== Tc00.1047053508479.274 DNL-type domain-containing protein in Trypanosoma cruzi ==

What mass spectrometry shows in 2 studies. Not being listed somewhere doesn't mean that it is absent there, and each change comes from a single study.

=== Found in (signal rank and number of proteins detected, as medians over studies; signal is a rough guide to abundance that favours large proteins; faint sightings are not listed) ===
- cultured cells	rank 1100 of 1900 (1 study)
- epimastigotes	rank 2500 of 7500 (1 study)
- amastigotes	rank 2000 of 4700 (1 study)
- trypomastigotes	rank 2200 of 3400 (1 study)